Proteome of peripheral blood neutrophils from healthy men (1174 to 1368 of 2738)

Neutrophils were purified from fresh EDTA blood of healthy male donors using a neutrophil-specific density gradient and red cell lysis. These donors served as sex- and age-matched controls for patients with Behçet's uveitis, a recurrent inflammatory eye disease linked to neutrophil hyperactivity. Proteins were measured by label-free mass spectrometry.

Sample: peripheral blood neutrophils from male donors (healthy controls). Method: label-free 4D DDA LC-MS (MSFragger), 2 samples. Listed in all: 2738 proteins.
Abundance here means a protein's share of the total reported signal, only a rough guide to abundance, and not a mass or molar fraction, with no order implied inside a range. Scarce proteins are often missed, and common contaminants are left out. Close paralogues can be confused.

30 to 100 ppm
{"Gene": "A1BG", "Accession": "P04217", "Name": "Alpha-1B-glycoprotein"}
{"Gene": "ACAA1", "Accession": "P09110", "Name": "3-ketoacyl-CoA thiolase, peroxisomal"}
{"Gene": "ACAP2", "Accession": "Q15057", "Name": "Arf-GAP with coiled-coil, ANK repeat and PH domain-containing protein 2"}
{"Gene": "ACTL6A", "Accession": "O96019", "Name": "Actin-like protein 6A"}
{"Gene": "AIF1", "Accession": "P55008", "Name": "Allograft inflammatory factor 1"}
{"Gene": "ALOX15", "Accession": "P16050", "Name": "Polyunsaturated fatty acid lipoxygenase ALOX15"}
{"Gene": "AOC1", "Accession": "P19801", "Name": "Diamine oxidase [copper-containing]"}
{"Gene": "AP2B1", "Accession": "P63010", "Name": "AP-2 complex subunit beta"}
{"Gene": "AP3B1", "Accession": "O00203", "Name": "AP-3 complex subunit beta-1"}
{"Gene": "AP3D1", "Accession": "A0A8V8TQW4", "Name": "AP-3 complex subunit delta"}
{"Gene": "APCS", "Accession": "P02743", "Name": "Serum amyloid P-component"}
{"Gene": "APOOL", "Accession": "Q6UXV4", "Name": "MICOS complex subunit MIC27"}
{"Gene": "APP", "Accession": "P05067", "Name": "Amyloid-beta precursor protein"}
{"Gene": "APPL1", "Accession": "Q9UKG1", "Name": "DCC-interacting protein 13-alpha"}
{"Gene": "ARAP1", "Accession": "Q96P48", "Name": "Arf-GAP with Rho-GAP domain, ANK repeat and PH domain-containing protein 1"}
{"Gene": "ARHGAP18", "Accession": "Q8N392", "Name": "Rho GTPase-activating protein 18"}
{"Gene": "ASL", "Accession": "P04424", "Name": "Argininosuccinate lyase"}
{"Gene": "ATP13A1", "Accession": "Q9HD20", "Name": "Endoplasmic reticulum transmembrane helix translocase"}
{"Gene": "ATP6V1C1", "Accession": "P21283", "Name": "V-type proton ATPase subunit C 1"}
{"Gene": "ATP6V1G1", "Accession": "O75348", "Name": "V-type proton ATPase subunit G 1"}
{"Gene": "B3KT21", "Accession": "B3KT21", "Name": "BH3-interacting domain death agonist"}
{"Gene": "B4DGX3", "Accession": "B4DGX3", "Name": "phosphoribosylaminoimidazolesuccinocarboxamide synthase"}
{"Gene": "B4DN41", "Accession": "B4DN41", "Name": "Probable ATP-dependent RNA helicase DDX5"}
{"Gene": "B4E0K4", "Accession": "B4E0K4", "Name": "cDNA FLJ58659, highly similar to Homo sapiens pre-B-cell leukemia transcription factor interacting protein 1 (PBXIP1), mRNA"}
{"Gene": "CAB39", "Accession": "Q9Y376", "Name": "Calcium-binding protein 39"}
{"Gene": "CAD", "Accession": "P27708", "Name": "Multifunctional protein CAD"}
{"Gene": "CALD1", "Accession": "Q05682", "Name": "Caldesmon"}
{"Gene": "CAMK2G", "Accession": "Q13555", "Name": "Calcium/calmodulin-dependent protein kinase type II subunit gamma"}
{"Gene": "CAPZA2", "Accession": "P47755", "Name": "F-actin-capping protein subunit alpha-2"}
{"Gene": "CBL", "Accession": "P22681", "Name": "E3 ubiquitin-protein ligase CBL"}
{"Gene": "CCAR1", "Accession": "Q8IX12", "Name": "Cell division cycle and apoptosis regulator protein 1"}
{"Gene": "CD46", "Accession": "P15529", "Name": "Membrane cofactor protein"}
{"Gene": "CHMP6", "Accession": "Q96FZ7", "Name": "Charged multivesicular body protein 6"}
{"Gene": "CLINT1", "Accession": "Q14677", "Name": "Clathrin interactor 1"}
{"Gene": "CPT2", "Accession": "P23786", "Name": "Carnitine O-palmitoyltransferase 2, mitochondrial"}
{"Gene": "CREB1", "Accession": "P16220", "Name": "Cyclic AMP-responsive element-binding protein 1"}
{"Gene": "CYB5B", "Accession": "O43169", "Name": "Cytochrome b5 type B"}
{"Gene": "DAGLB", "Accession": "Q8NCG7", "Name": "Diacylglycerol lipase-beta"}
{"Gene": "DARS1", "Accession": "P14868", "Name": "Aspartate--tRNA ligase, cytoplasmic"}
{"Gene": "DAZAP1", "Accession": "Q96EP5", "Name": "DAZ-associated protein 1"}
{"Gene": "DHX15", "Accession": "O43143", "Name": "ATP-dependent RNA helicase DHX15"}
{"Gene": "DIAPH2", "Accession": "O60879", "Name": "Protein diaphanous homolog 2"}
{"Gene": "DLAT", "Accession": "P10515", "Name": "Dihydrolipoyllysine-residue acetyltransferase component of pyruvate dehydrogenase complex, mitochondrial"}
{"Gene": "DYNC1LI1", "Accession": "Q9Y6G9", "Name": "Cytoplasmic dynein 1 light intermediate chain 1"}
{"Gene": "EIF3A", "Accession": "Q14152", "Name": "Eukaryotic translation initiation factor 3 subunit A"}
{"Gene": "EIF3B", "Accession": "P55884", "Name": "Eukaryotic translation initiation factor 3 subunit B"}
{"Gene": "EIF3CL", "Accession": "B5ME19", "Name": "Eukaryotic translation initiation factor 3 subunit C-like protein"}
{"Gene": "EIF3I", "Accession": "Q13347", "Name": "Eukaryotic translation initiation factor 3 subunit I"}
{"Gene": "EIF3L", "Accession": "Q9Y262", "Name": "Eukaryotic translation initiation factor 3 subunit L"}
{"Gene": "ELOC", "Accession": "Q15369", "Name": "Elongin-C"}
{"Gene": "ENDOD1", "Accession": "O94919", "Name": "Endonuclease domain-containing 1 protein"}
{"Gene": "EPRS1", "Accession": "P07814", "Name": "Bifunctional glutamate/proline--tRNA ligase"}
{"Gene": "EPS15L1", "Accession": "Q9UBC2", "Name": "Epidermal growth factor receptor substrate 15-like 1"}
{"Gene": "ERMP1", "Accession": "Q7Z2K6", "Name": "Endoplasmic reticulum metallopeptidase 1"}
{"Gene": "ESYT2", "Accession": "A0A499FIX8", "Name": "Extended synaptotagmin 2"}
{"Gene": "EZR", "Accession": "P15311", "Name": "Ezrin"}
{"Gene": "FCGR1A", "Accession": "P12314", "Name": "High affinity immunoglobulin gamma Fc receptor I"}
{"Gene": "FGFR1OP2", "Accession": "Q9NVK5", "Name": "FGFR1 oncogene partner 2"}
{"Gene": "FN1", "Accession": "A0A024R462", "Name": "Fibronectin"}
{"Gene": "FNBP1", "Accession": "B7ZL14", "Name": "FNBP1 protein"}
{"Gene": "GALNT1", "Accession": "Q10472", "Name": "Polypeptide N-acetylgalactosaminyltransferase 1"}
{"Gene": "GNB4", "Accession": "Q9HAV0", "Name": "Guanine nucleotide-binding protein subunit beta-4"}
{"Gene": "GOLM2", "Accession": "Q6P4E1", "Name": "Protein GOLM2"}
{"Gene": "GSDMD", "Accession": "P57764", "Name": "Gasdermin-D"}
{"Gene": "GTPBP1", "Accession": "O00178", "Name": "GTP-binding protein 1"}
{"Gene": "H3BNC9", "Accession": "H3BNC9", "Name": "40S ribosomal protein S17"}
{"Gene": "hCG_2002594", "Accession": "A1QAS9", "Name": "HCG2002594, isoform CRA_a"}
{"Gene": "HSPA4", "Accession": "P34932", "Name": "Heat shock 70 kDa protein 4"}
{"Gene": "HUWE1", "Accession": "Q7Z6Z7", "Name": "E3 ubiquitin-protein ligase HUWE1"}
{"Gene": "IARS2", "Accession": "Q9NSE4", "Name": "Isoleucine--tRNA ligase, mitochondrial"}
{"Gene": "IFI16", "Accession": "Q16666", "Name": "Gamma-interferon-inducible protein 16"}
{"Gene": "IL16", "Accession": "Q14005", "Name": "Pro-interleukin-16"}
{"Gene": "ITM2B", "Accession": "Q9Y287", "Name": "Integral membrane protein 2B"}
{"Gene": "IVD", "Accession": "P26440", "Name": "Isovaleryl-CoA dehydrogenase, mitochondrial"}
{"Gene": "JAML", "Accession": "Q86YT9", "Name": "Junctional adhesion molecule-like"}
{"Gene": "KCTD12", "Accession": "Q96CX2", "Name": "BTB/POZ domain-containing protein KCTD12"}
{"Gene": "KPNA1", "Accession": "P52294", "Name": "Importin subunit alpha-5"}
{"Gene": "KPNA4", "Accession": "O00629", "Name": "Importin subunit alpha-3"}
{"Gene": "KRAS", "Accession": "A0A024RAV5", "Name": "V-Ki-ras2 Kirsten rat sarcoma viral oncogene homolog, isoform CRA_b"}
{"Gene": "LAMTOR1", "Accession": "Q6IAA8", "Name": "Ragulator complex protein LAMTOR1"}
{"Gene": "LEMD2", "Accession": "Q8NC56", "Name": "LEM domain-containing protein 2"}
{"Gene": "LILRA2", "Accession": "Q8N149", "Name": "Leukocyte immunoglobulin-like receptor subfamily A member 2"}
{"Gene": "LILRA3", "Accession": "H2B4M3", "Name": "LILRA3 protein"}
{"Gene": "LILRA6", "Accession": "A0A0G2JPR9", "Name": "Leukocyte immunoglobulin-like receptor subfamily A member 6"}
{"Gene": "LRRC25", "Accession": "Q8N386", "Name": "Leucine-rich repeat-containing protein 25"}
{"Gene": "LSM2", "Accession": "Q9Y333", "Name": "U6 snRNA-associated Sm-like protein LSm2"}
{"Gene": "LSM3", "Accession": "P62310", "Name": "U6 snRNA-associated Sm-like protein LSm3"}
{"Gene": "LSM6", "Accession": "P62312", "Name": "U6 snRNA-associated Sm-like protein LSm6"}
{"Gene": "LY75", "Accession": "O60449", "Name": "Lymphocyte antigen 75"}
{"Gene": "LYPLA1", "Accession": "O75608", "Name": "Acyl-protein thioesterase 1"}
{"Gene": "M6PR", "Accession": "P20645", "Name": "Cation-dependent mannose-6-phosphate receptor"}
{"Gene": "MANF", "Accession": "P55145", "Name": "Mesencephalic astrocyte-derived neurotrophic factor"}
{"Gene": "MAP2K1", "Accession": "Q02750", "Name": "Dual specificity mitogen-activated protein kinase kinase 1"}
{"Gene": "MSRA", "Accession": "Q9UJ68", "Name": "Mitochondrial peptide methionine sulfoxide reductase"}
{"Gene": "NACA", "Accession": "E9PAV3", "Name": "Nascent polypeptide-associated complex subunit alpha, muscle-specific form"}
{"Gene": "NAGA", "Accession": "P17050", "Name": "Alpha-N-acetylgalactosaminidase"}
{"Gene": "NAP1L1", "Accession": "P55209", "Name": "Nucleosome assembly protein 1-like 1"}
{"Gene": "NAPRT", "Accession": "Q6XQN6", "Name": "Nicotinate phosphoribosyltransferase"}
{"Gene": "NDUFA12", "Accession": "Q9UI09", "Name": "NADH dehydrogenase [ubiquinone] 1 alpha subcomplex subunit 12"}
{"Gene": "NDUFB8", "Accession": "O95169", "Name": "NADH dehydrogenase [ubiquinone] 1 beta subcomplex subunit 8, mitochondrial"}
{"Gene": "NDUFS3", "Accession": "O75489", "Name": "NADH dehydrogenase [ubiquinone] iron-sulfur protein 3, mitochondrial"}
{"Gene": "NDUFS5", "Accession": "O43920", "Name": "NADH dehydrogenase [ubiquinone] iron-sulfur protein 5"}
{"Gene": "NDUFS8", "Accession": "O00217", "Name": "NADH dehydrogenase [ubiquinone] iron-sulfur protein 8, mitochondrial"}
{"Gene": "NEDD4", "Accession": "A0A024R5S9", "Name": "E3 ubiquitin-protein ligase"}
{"Gene": "NOMO3", "Accession": "P69849", "Name": "BOS complex subunit NOMO3"}
{"Gene": "NSFL1C", "Accession": "Q9UNZ2", "Name": "NSFL1 cofactor p47"}
{"Gene": "NUP205", "Accession": "Q92621", "Name": "Nuclear pore complex protein Nup205"}
{"Gene": "OGDH", "Accession": "Q02218", "Name": "2-oxoglutarate dehydrogenase complex component E1"}
{"Gene": "OTULINL", "Accession": "Q9NUU6", "Name": "Inactive ubiquitin thioesterase OTULINL"}
{"Gene": "OXCT1", "Accession": "P55809", "Name": "Succinyl-CoA:3-ketoacid coenzyme A transferase 1, mitochondrial"}
{"Gene": "P2RX4", "Accession": "Q99571", "Name": "P2X purinoceptor 4"}
{"Gene": "PARP4", "Accession": "Q9UKK3", "Name": "Protein mono-ADP-ribosyltransferase PARP4"}
{"Gene": "PDIA5", "Accession": "Q14554", "Name": "Protein disulfide-isomerase A5"}
{"Gene": "PDLIM7", "Accession": "Q9NR12", "Name": "PDZ and LIM domain protein 7"}
{"Gene": "PFKFB4", "Accession": "Q16877", "Name": "6-phosphofructo-2-kinase/fructose-2,6-bisphosphatase 4"}
{"Gene": "PGRMC1", "Accession": "O00264", "Name": "Membrane-associated progesterone receptor component 1"}
{"Gene": "PHKA2", "Accession": "P46019", "Name": "Phosphorylase b kinase regulatory subunit alpha, liver isoform"}
{"Gene": "PHKG2", "Accession": "P15735", "Name": "Phosphorylase b kinase gamma catalytic chain, liver/testis isoform"}
{"Gene": "PICALM", "Accession": "Q13492", "Name": "Phosphatidylinositol-binding clathrin assembly protein"}
{"Gene": "PIK3R1", "Accession": "P27986", "Name": "Phosphatidylinositol 3-kinase regulatory subunit alpha"}
{"Gene": "POLR2A", "Accession": "P24928", "Name": "DNA-directed RNA polymerase II subunit RPB1"}
{"Gene": "PPIP5K2", "Accession": "O43314", "Name": "Inositol hexakisphosphate and diphosphoinositol-pentakisphosphate kinase 2"}
{"Gene": "PREB", "Accession": "Q9HCU5", "Name": "Guanine nucleotide-exchange factor SEC12"}
{"Gene": "PRKACA", "Accession": "P17612", "Name": "cAMP-dependent protein kinase catalytic subunit alpha"}
{"Gene": "PRKAG1", "Accession": "P54619", "Name": "5'-AMP-activated protein kinase subunit gamma-1"}
{"Gene": "PSMA2", "Accession": "P25787", "Name": "Proteasome subunit alpha type-2"}
{"Gene": "PTGS1", "Accession": "P23219", "Name": "Prostaglandin G/H synthase 1"}
{"Gene": "PYGB", "Accession": "P11216", "Name": "Glycogen phosphorylase, brain form"}
{"Gene": "Q5EK51", "Accession": "Q5EK51", "Name": "Lactotransferrin"}
{"Gene": "RAB35", "Accession": "Q15286", "Name": "Ras-related protein Rab-35"}
{"Gene": "RAB43", "Accession": "Q86YS6", "Name": "Ras-related protein Rab-43"}
{"Gene": "RAD23B", "Accession": "P54727", "Name": "UV excision repair protein RAD23 homolog B"}
{"Gene": "RAD50", "Accession": "Q92878", "Name": "DNA repair protein RAD50"}
{"Gene": "RALGAPB", "Accession": "Q86X10", "Name": "Ral GTPase-activating protein subunit beta"}
{"Gene": "RARS1", "Accession": "P54136", "Name": "Arginine--tRNA ligase, cytoplasmic"}
{"Gene": "RBM12", "Accession": "Q9NTZ6", "Name": "RNA-binding protein 12"}
{"Gene": "RER1", "Accession": "O15258", "Name": "Protein RER1"}
{"Gene": "RGS14", "Accession": "A0A024R7N4", "Name": "Regulator of G-protein signalling 14, isoform CRA_a"}
{"Gene": "RMDN1", "Accession": "Q96DB5", "Name": "Regulator of microtubule dynamics protein 1"}
{"Gene": "RPL17", "Accession": "P18621", "Name": "Large ribosomal subunit protein uL22"}
{"Gene": "RPS10-NUDT3", "Accession": "A0A1W2PQS6", "Name": "diphosphoinositol-polyphosphate diphosphatase"}
{"Gene": "RPS13", "Accession": "P62277", "Name": "Small ribosomal subunit protein uS15"}
{"Gene": "RPS23", "Accession": "P62266", "Name": "Small ribosomal subunit protein uS12"}
{"Gene": "RPS3A", "Accession": "P61247", "Name": "Small ribosomal subunit protein eS1"}
{"Gene": "RPS7", "Accession": "P62081", "Name": "Small ribosomal subunit protein eS7"}
{"Gene": "SAR1A", "Accession": "Q9NR31", "Name": "Small COPII coat GTPase SAR1A"}
{"Gene": "SELENBP1", "Accession": "Q13228", "Name": "Methanethiol oxidase"}
{"Gene": "SERPINC1", "Accession": "P01008", "Name": "Antithrombin-III"}
{"Gene": "SLC17A5", "Accession": "Q9NRA2", "Name": "Sialin"}
{"Gene": "SLC25A20", "Accession": "O43772", "Name": "Mitochondrial carnitine/acylcarnitine carrier protein"}
{"Gene": "SLC30A7", "Accession": "Q8NEW0", "Name": "Zinc transporter 7"}
{"Gene": "SLK", "Accession": "Q9H2G2", "Name": "STE20-like serine/threonine-protein kinase"}
{"Gene": "SMARCD2", "Accession": "Q92925", "Name": "SWI/SNF-related matrix-associated actin-dependent regulator of chromatin subfamily D member 2"}
{"Gene": "SNRNP40", "Accession": "Q96DI7", "Name": "U5 small nuclear ribonucleoprotein 40 kDa protein"}
{"Gene": "SNRPD1", "Accession": "P62314", "Name": "Small nuclear ribonucleoprotein Sm D1"}
{"Gene": "SNRPF", "Accession": "P62306", "Name": "Small nuclear ribonucleoprotein F"}
{"Gene": "SNU13", "Accession": "A0A3B3IUA2", "Name": "Ribonucloprotein"}
{"Gene": "SPNS3", "Accession": "Q6ZMD2", "Name": "Protein spinster homolog 3"}
{"Gene": "SQSTM1", "Accession": "Q13501", "Name": "Sequestosome-1"}
{"Gene": "SRSF9", "Accession": "Q13242", "Name": "Serine/arginine-rich splicing factor 9"}
{"Gene": "STAG2", "Accession": "Q8N3U4", "Name": "Cohesin subunit SA-2"}
{"Gene": "STK10", "Accession": "O94804", "Name": "Serine/threonine-protein kinase 10"}
{"Gene": "STK38", "Accession": "Q15208", "Name": "Serine/threonine-protein kinase 38"}
{"Gene": "STXBP5", "Accession": "Q5T5C0", "Name": "Syntaxin-binding protein 5"}
{"Gene": "SUCLG1", "Accession": "P53597", "Name": "Succinate--CoA ligase [ADP/GDP-forming] subunit alpha, mitochondrial"}
{"Gene": "TAOK3", "Accession": "Q9H2K8", "Name": "Serine/threonine-protein kinase TAO3"}
{"Gene": "TARM1", "Accession": "B6A8C7", "Name": "T-cell-interacting, activating receptor on myeloid cells protein 1"}
{"Gene": "TARS1", "Accession": "P26639", "Name": "Threonine--tRNA ligase 1, cytoplasmic"}
{"Gene": "TGOLN2", "Accession": "O43493", "Name": "Trans-Golgi network integral membrane protein 2"}
{"Gene": "THEMIS2", "Accession": "Q5TEJ8", "Name": "Protein THEMIS2"}
{"Gene": "TIMM13", "Accession": "Q9Y5L4", "Name": "Mitochondrial import inner membrane translocase subunit Tim13"}
{"Gene": "TMOD3", "Accession": "Q9NYL9", "Name": "Tropomodulin-3"}
{"Gene": "TMX3", "Accession": "Q96JJ7", "Name": "Protein disulfide-isomerase TMX3"}
{"Gene": "TNFAIP8", "Accession": "O95379", "Name": "Tumor necrosis factor alpha-induced protein 8"}
{"Gene": "TOP1", "Accession": "P11387", "Name": "DNA topoisomerase 1"}
{"Gene": "TRAPPC3", "Accession": "O43617", "Name": "Trafficking protein particle complex subunit 3"}
{"Gene": "TRIM21", "Accession": "P19474", "Name": "E3 ubiquitin-protein ligase TRIM21"}
{"Gene": "TRPM2", "Accession": "Q14DR2", "Name": "TRPM2 protein"}
{"Gene": "TRPV2", "Accession": "Q9Y5S1", "Name": "Transient receptor potential cation channel subfamily V member 2"}
{"Gene": "TSG101", "Accession": "Q99816", "Name": "Tumor susceptibility gene 101 protein"}
{"Gene": "TSNAX", "Accession": "Q99598", "Name": "Translin-associated protein X"}
{"Gene": "TTLL12", "Accession": "Q14166", "Name": "Tubulin--tyrosine ligase-like protein 12"}
{"Gene": "TWF2", "Accession": "Q6IBS0", "Name": "Twinfilin-2"}
{"Gene": "UBE2L3", "Accession": "P68036", "Name": "Ubiquitin-conjugating enzyme E2 L3"}
{"Gene": "UBE2V1", "Accession": "Q13404", "Name": "Ubiquitin-conjugating enzyme E2 variant 1"}
{"Gene": "USP15", "Accession": "Q9Y4E8", "Name": "Ubiquitin carboxyl-terminal hydrolase 15"}
{"Gene": "VPS16", "Accession": "Q9H269", "Name": "Vacuolar protein sorting-associated protein 16 homolog"}
{"Gene": "VPS18", "Accession": "Q9P253", "Name": "Vacuolar protein sorting-associated protein 18 homolog"}
{"Gene": "VWF", "Accession": "P04275", "Name": "von Willebrand factor"}
{"Gene": "WIPF1", "Accession": "O43516", "Name": "WAS/WASL-interacting protein family member 1"}
{"Gene": "XPO7", "Accession": "Q9UIA9", "Name": "Exportin-7"}
{"Gene": "YARS1", "Accession": "P54577", "Name": "Tyrosine--tRNA ligase, cytoplasmic"}
{"Gene": "YIPF5", "Accession": "Q969M3", "Name": "Protein YIPF5"}
{"Gene": "YY1", "Accession": "P25490", "Name": "Transcriptional repressor protein YY1"}
{"Gene": "ZMPSTE24", "Accession": "O75844", "Name": "CAAX prenyl protease 1 homolog"}